== SNX17 Uncharacterized protein in Cavia porcellus ==

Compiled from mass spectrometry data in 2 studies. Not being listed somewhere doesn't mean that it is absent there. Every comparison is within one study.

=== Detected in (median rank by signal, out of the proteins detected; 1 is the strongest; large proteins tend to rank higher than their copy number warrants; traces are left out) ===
- choroid	#2400 of 6700 (1 study)
- sclera	#2600 of 6100 (1 study)

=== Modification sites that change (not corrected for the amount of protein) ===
- S409 phosphorylation (XP_003472985.1): aortic constriction plus isoproterenol heart failure vs sham control [left ventricle free wall of guinea pig hearts]: 1.3-fold higher (n=4)